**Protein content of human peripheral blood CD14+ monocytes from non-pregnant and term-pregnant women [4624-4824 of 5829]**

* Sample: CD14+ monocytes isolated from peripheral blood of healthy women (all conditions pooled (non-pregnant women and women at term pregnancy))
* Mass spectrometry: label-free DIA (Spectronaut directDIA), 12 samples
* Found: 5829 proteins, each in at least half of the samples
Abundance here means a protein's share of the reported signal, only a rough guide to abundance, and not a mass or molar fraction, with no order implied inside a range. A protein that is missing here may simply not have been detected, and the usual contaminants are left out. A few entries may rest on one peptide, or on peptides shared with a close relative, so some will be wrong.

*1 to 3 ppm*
* AAGAB, Alpha- and gamma-adaptin-binding protein p34 [Q6PD74]
* ABRAXAS1, BRCA1-A complex subunit Abraxas 1 [Q6UWZ7]
* ACP5, Tartrate-resistant acid phosphatase type 5 [P13686]
* ADAM15, Disintegrin and metalloproteinase domain-containing protein 15 [Q13444]
* AKR1C3/AKR1C2/AKR1C1, Aldo-keto reductase family 1 member C3 [P42330]
* ALG10/ALG10B, Dol-P-Glc:Glc(2)Man(9)GlcNAc(2)-PP-Dol alpha-1,2-glucosyltransferase [Q5BKT4]
* ANAPC5, Anaphase-promoting complex subunit 5 [Q9UJX4]
* ANKMY2, Ankyrin repeat and MYND domain-containing protein 2 [Q8IV38]
* ANKZF1, tRNA endonuclease ANKZF1 [Q9H8Y5]
* AP4E1, AP-4 complex subunit epsilon-1 [Q9UPM8]
* AP4S1, AP-4 complex subunit sigma-1 [Q9Y587]
* APOB, Apolipoprotein B-100 [P04114]
* ARB2A, Cotranscriptional regulator ARB2A [Q8WUF8]
* ASB3, Ankyrin repeat and SOCS box protein 3 [Q9Y575]
* ATE1, Arginyl-tRNA--protein transferase 1 [O95260]
* B4GALT7, Beta-1,4-galactosyltransferase 7 [Q9UBV7]
* BCAS3, BCAS3 microtubule associated cell migration factor [Q9H6U6]
* BCKDHB, 2-oxoisovalerate dehydrogenase subunit beta, mitochondrial [P21953]
* BRAP, BRCA1-associated protein [Q7Z569]
* BRAT1, Integrator complex assembly factor BRAT1 [Q6PJG6]
* C7orf25, UPF0415 protein C7orf25 [Q9BPX7]
* CARNMT1, Carnosine N-methyltransferase [Q8N4J0]
* CBR4, 3-oxoacyl-[acyl-carrier-protein] reductase [Q8N4T8]
* CCDC158, Coiled-coil domain-containing protein 158 [Q5M9N0]
* CCDC69, Coiled-coil domain-containing protein 69 [A6NI79]
* CD200R1, Cell surface glycoprotein CD200 receptor 1 [Q8TD46]
* CD300LB, CMRF35-like molecule 7 [A8K4G0]
* CD81, CD81 antigen [P60033]
* CERS5, Ceramide synthase 5 [Q8N5B7]
* CHCHD2P9/CHCHD2, Putative coiled-coil-helix-coiled-coil-helix domain-containing protein CHCHD2P9, mitochondrial [Q5T1J5]
* CHD3, Chromodomain-helicase-DNA-binding protein 3 [Q12873]
* CIB1, Calcium and integrin-binding protein 1 [Q99828]
* CIP2A, Protein CIP2A [Q8TCG1]
* CNOT2, CCR4-NOT transcription complex subunit 2 [Q9NZN8]
* CNOT8, CCR4-NOT transcription complex subunit 8 [Q9UFF9]
* COA4, Cytochrome c oxidase assembly factor 4 homolog, mitochondrial [Q9NYJ1]
* CRELD1, Protein disulfide isomerase CRELD1 [Q96HD1]
* CROCC, Rootletin [Q5TZA2]
* CSTF2T, Cleavage stimulation factor subunit 2 tau variant [Q9H0L4]
* CTNND1, Catenin delta-1 [O60716]
* DDX24, ATP-dependent RNA helicase DDX24 [Q9GZR7]
* DDX47, Probable ATP-dependent RNA helicase DDX47 [Q9H0S4]
* DDX60L, Probable ATP-dependent RNA helicase DDX60-like [Q5H9U9]
* DEFA4, Defensin alpha 4 [P12838]
* DENND1C, DENN domain-containing protein 1C [Q8IV53]
* DHX37, Probable ATP-dependent RNA helicase DHX37 [Q8IY37]
* DMD, Dystrophin [A0A0C4DH61]
* DMXL1, DmX-like protein 1 [Q9Y485]
* DPH1, 2-(3-amino-3-carboxypropyl)histidine synthase subunit 1 [Q9BZG8]
* DPY30, Protein dpy-30 homolog [Q9C005]
* DUSP22, Dual specificity protein phosphatase 22 [Q9NRW4]
* EDEM3, ER degradation-enhancing alpha-mannosidase-like protein 3 [Q9BZQ6]
* EIF2AK4, eIF-2-alpha kinase GCN2 [Q9P2K8]
* ELL, RNA polymerase II elongation factor ELL [P55199]
* ENGASE, Cytosolic endo-beta-N-acetylglucosaminidase [Q8NFI3]
* EPM2AIP1, EPM2A-interacting protein 1 [Q7L775]
* ERCC2, General transcription and DNA repair factor IIH helicase subunit XPD [P18074]
* ERCC3, General transcription and DNA repair factor IIH helicase/translocase subunit XPB [P19447]
* ERGIC2, Endoplasmic reticulum-Golgi intermediate compartment protein 2 [Q96RQ1]
* FARS2, Phenylalanine--tRNA ligase, mitochondrial [O95363]
* FAS, Tumor necrosis factor receptor superfamily member 6 [P25445]
* FCHO2, F-BAR domain only protein 2 [Q0JRZ9]
* G6PC3, Glucose-6-phosphatase 3 [Q9BUM1]
* GEMIN6, Gem-associated protein 6 [Q8WXD5]
* GLMP, Glycosylated lysosomal membrane protein [Q8WWB7]
* GMEB1, Glucocorticoid modulatory element-binding protein 1 [Q9Y692]
* GNAZ, Guanine nucleotide-binding protein G(z) subunit alpha [P19086]
* GNPTAB, N-acetylglucosamine-1-phosphotransferase subunits alpha/beta [Q3T906]
* GOLGA4, Golgin subfamily A member 4 [Q13439]
* GPN1, GPN-loop GTPase 1 [Q9HCN4]
* GPX7, Glutathione peroxidase 7 [Q96SL4]
* H1-1, Histone H1.1 [Q02539]
* HCFC2, Host cell factor 2 [Q9Y5Z7]
* HDAC4, Histone deacetylase 4 [P56524]
* HIGD1A, HIG1 domain family member 1A, mitochondrial [Q9Y241]
* HSD17B7, 3-keto-steroid reductase/17-beta-hydroxysteroid dehydrogenase 7 [P56937]
* ICMT, Protein-S-isoprenylcysteine O-methyltransferase [O60725]
* IRF2BPL, Probable E3 ubiquitin-protein ligase IRF2BPL [Q9H1B7]
* JUNB, Transcription factor JunB [P17275]
* JUND, Transcription factor JunD [P17535]
* LEPROT, Leptin receptor gene-related protein [O15243]
* LIMK1, LIM domain kinase 1 [P53667]
* LMBRD1, Lysosomal cobalamin transport escort protein LMBD1 [Q9NUN5]
* LSM14A, Protein LSM14 homolog A [Q8ND56]
* LY6G6F, Lymphocyte antigen 6 complex locus protein G6f [Q5SQ64]
* LYRM7, Complex III assembly factor LYRM7 [Q5U5X0]
* MAP3K3, Mitogen-activated protein kinase kinase kinase 3 [Q99759]
* MAP3K4, Mitogen-activated protein kinase kinase kinase 4 [Q9Y6R4]
* MAPK7, Mitogen-activated protein kinase 7 [Q13164]
* MED16, Mediator of RNA polymerase II transcription subunit 16 [Q9Y2X0]
* MIPEP, Mitochondrial intermediate peptidase [Q99797]
* MKRN2, E3 ubiquitin-protein ligase makorin-2 [Q9H000]
* MRGBP, MRG/MORF4L-binding protein [Q9NV56]
* MRPL57, Large ribosomal subunit protein mL63 [Q9BQC6]
* MRPS21, Small ribosomal subunit protein bS21m [P82921]
* MTPAP, Poly(A) RNA polymerase, mitochondrial [Q9NVV4]
* MYBPC2, Myosin-binding protein C, fast-type [Q14324]
* MYLK, Myosin light chain kinase, smooth muscle [Q15746]
* NAA20, N-alpha-acetyltransferase 20 [P61599]
* NDE1, Nuclear distribution protein nudE homolog 1 [Q9NXR1]
* NDUFA1, NADH dehydrogenase [ubiquinone] 1 alpha subcomplex subunit 1 [O15239]
* NEXN, Nexilin [Q0ZGT2]
* NFKBIE, NF-kappa-B inhibitor epsilon [O00221]
* NKIRAS2, NF-kappa-B inhibitor-interacting Ras-like protein 2 [Q9NYR9]
* NKTR, NK-tumor recognition protein [P30414]
* NOC3L, Nucleolar complex protein 3 homolog [Q8WTT2]
* NOL6, Nucleolar protein 6 [Q9H6R4]
* NSMCE3, Non-structural maintenance of chromosomes element 3 homolog [Q96MG7]
* NUBP2, Cytosolic Fe-S cluster assembly factor NUBP2 [Q9Y5Y2]
* NUDT18, 8-oxo-dGDP phosphatase NUDT18 [Q6ZVK8]
* OSBPL2, Oxysterol-binding protein-related protein 2 [Q9H1P3]
* P2RY8, S-geranylgeranyl-glutathione receptor P2RY8 [Q86VZ1]
* PACS2, Phosphofurin acidic cluster sorting protein 2 [Q86VP3]
* PEDS1, Plasmanylethanolamine desaturase 1 [A5PLL7]
* PEX3, Peroxisomal biogenesis factor 3 [P56589]
* PHF6, PHD finger protein 6 [Q8IWS0]
* PKN2, Serine/threonine-protein kinase N2 [Q16513]
* PLG, Plasminogen [P00747]
* POLD3, DNA polymerase delta subunit 3 [Q15054]
* POLR2J/POLR2J2/POLR2J3, DNA-directed RNA polymerase II subunit RPB11-a [P52435]
* PPOX, Protoporphyrinogen oxidase [P50336]
* PPP1R14B, Protein phosphatase 1 regulatory subunit 14B [Q96C90]
* PQBP1, Polyglutamine-binding protein 1 [O60828]
* PRIM1, DNA primase small subunit [P49642]
* PRKCH/PRKCE, Protein kinase C eta type [P24723]
* PSAT1, Phosphoserine aminotransferase [Q9Y617]
* PTGR2, Prostaglandin reductase 2 [Q8N8N7]
* PTMS, Parathymosin [P20962]
* PTPN18, Tyrosine-protein phosphatase non-receptor type 18 [Q99952]
* PUM3, Pumilio homolog 3 [Q15397]
* RANBP6, Ran-binding protein 6 [O60518]
* RAPGEF1, Rap guanine nucleotide exchange factor 1 [Q13905]
* RETSAT, All-trans-retinol 13,14-reductase [Q6NUM9]
* RFC2, Replication factor C subunit 2 [P35250]
* RFTN1, Raftlin [Q14699]
* RGS3, Regulator of G-protein signaling 3 [P49796]
* RGSL1, Regulator of G-protein signaling protein-like [A5PLK6]
* RIN1, Ras and Rab interactor 1 [Q13671]
* RMDN2, Regulator of microtubule dynamics protein 2 [Q96LZ7]
* RMDN3, Regulator of microtubule dynamics protein 3 [Q96TC7]
* RNF149, E3 ubiquitin-protein ligase RNF149 [Q8NC42]
* RNGTT, mRNA-capping enzyme [O60942]
* RPS6KB1, Ribosomal protein S6 kinase beta-1 [P23443]
* RTN2, Reticulon-2 [O75298]
* SFXN4, Sideroflexin-4 [Q6P4A7]
* SLC29A3, Equilibrative nucleoside transporter 3 [Q9BZD2]
* SLC35B1, Solute carrier family 35 member B1 [P78383]
* SLC35E1, Solute carrier family 35 member E1 [Q96K37]
* SLC35F6, Solute carrier family 35 member F6 [Q8N357]
* SLC39A11, Zinc transporter ZIP11 [Q8N1S5]
* SLFN5, Schlafen family member 5 [Q08AF3]
* SMAD1/SMAD5, Mothers against decapentaplegic homolog 1 [Q15797]
* SMAD4, Mothers against decapentaplegic homolog 4 [Q13485]
* SMG5, Nonsense-mediated mRNA decay factor SMG5 [Q9UPR3]
* SNX8, Sorting nexin-8 [Q9Y5X2]
* SOS2, Son of sevenless homolog 2 [Q07890]
* SPATA20, Spermatogenesis-associated protein 20 [Q8TB22]
* SPRYD3, SPRY domain-containing protein 3 [Q8NCJ5]
* STX18, Syntaxin-18 [Q9P2W9]
* SYNC, Syncoilin [Q9H7C4]
* TAF9/TAF9B, Transcription initiation factor TFIID subunit 9 [Q16594]
* TANK, TRAF family member-associated NF-kappa-B activator [Q92844]
* TATDN1, Deoxyribonuclease TATDN1 [Q6P1N9]
* TBC1D7, TBC1 domain family member 7 [Q9P0N9]
* TCF25, Ribosome quality control complex subunit TCF25 [Q9BQ70]
* TECPR2, Tectonin beta-propeller repeat-containing protein 2 [O15040]
* TEX2, Testis-expressed protein 2 [Q8IWB9]
* TGM2, Protein-glutamine gamma-glutamyltransferase 2 [P21980]
* TIMM23, Mitochondrial import inner membrane translocase subunit Tim23 [O14925]
* TIMP2, Metalloproteinase inhibitor 2 [P16035]
* TLR4, Toll-like receptor 4 [O00206]
* TMC6, Transmembrane channel-like protein 6 [Q7Z403]
* TMEM106B, Transmembrane protein 106B [Q9NUM4]
* TMEM123, Porimin [Q8N131]
* TMEM209, Transmembrane protein 209 [Q96SK2]
* TMEM256, Transmembrane protein 256 [Q8N2U0]
* TMEM65, Transmembrane protein 65 [Q6PI78]
* TMEM68, DGAT1/2-independent enzyme synthesizing storage lipids [Q96MH6]
* TMEM9B, Transmembrane protein 9B [Q9NQ34]
* TMF1, TATA element modulatory factor [P82094]
* TOP3A, DNA topoisomerase 3-alpha [Q13472]
* TPST2, Protein-tyrosine sulfotransferase 2 [O60704]
* TTYH3, Protein tweety homolog 3 [Q9C0H2]
* TXLNG, Gamma-taxilin [Q9NUQ3]
* UBE2H, Ubiquitin-conjugating enzyme E2 H [P62256]
* UBL7, Ubiquitin-like protein 7 [Q96S82]
* USP34, Ubiquitin carboxyl-terminal hydrolase 34 [Q70CQ2]
* UTP20, Small subunit processome component 20 homolog [O75691]
* UXS1, UDP-glucuronic acid decarboxylase 1 [Q8NBZ7]
* VAMP5, Vesicle-associated membrane protein 5 [O95183]
* VWA8, von Willebrand factor A domain-containing protein 8 [A3KMH1]
* WDR55, WD repeat-containing protein 55 [Q9H6Y2]
* XPC, DNA repair protein complementing XP-C cells [Q01831]
* YTHDC2, 3'-5' RNA helicase YTHDC2 [Q9H6S0]
* ZBED1, E3 SUMO-protein ligase ZBED1 [O96006]
* ZC3H14, Zinc finger CCCH domain-containing protein 14 [Q6PJT7]
* ZDHHC17, Palmitoyltransferase ZDHHC17 [Q8IUH5]
* ZNF385A, Zinc finger protein 385A [Q96PM9]
* ZNF787, Zinc finger protein 787 [Q6DD87]
* ZNF830, Zinc finger protein 830 [Q96NB3]
* ZNRD2, Protein ZNRD2 [O60232]